== red RH05737p in Drosophila melanogaster ==

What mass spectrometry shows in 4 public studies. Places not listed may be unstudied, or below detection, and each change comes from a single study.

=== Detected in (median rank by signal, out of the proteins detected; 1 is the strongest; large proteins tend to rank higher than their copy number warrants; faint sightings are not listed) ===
testis — no. 2300 of 5700 (1 study)
head — no. 3200 of 5300 (1 study)

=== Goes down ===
P. entomophila infection (16 h) vs uninfected [dissected guts of adult female Drosophila melanogaster]: 2.6x (n=5)

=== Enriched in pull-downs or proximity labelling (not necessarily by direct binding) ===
active TurboID-Rab2 Q65L vs inactive TurboID-Rab2 S20N [streptavidin pull-downs of biotinylated proteins from flies with pan-neuronal expression of TurboID-Rab2]: 4.4x (n=4)